TAGLN3 (Transgelin-3), Macaca fascicularis

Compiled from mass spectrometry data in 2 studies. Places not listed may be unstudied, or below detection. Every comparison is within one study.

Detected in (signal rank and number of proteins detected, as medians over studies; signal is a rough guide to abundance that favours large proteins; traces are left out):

- cerebral cortex [rank 200 of 5300 (1 study)]
- spinal cord [rank 380 of 5200 (1 study)]

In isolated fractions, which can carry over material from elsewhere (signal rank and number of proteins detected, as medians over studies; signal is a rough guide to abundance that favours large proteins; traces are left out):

- cerebral cortex, synaptosomes [rank 130 of 7900 (1 study)]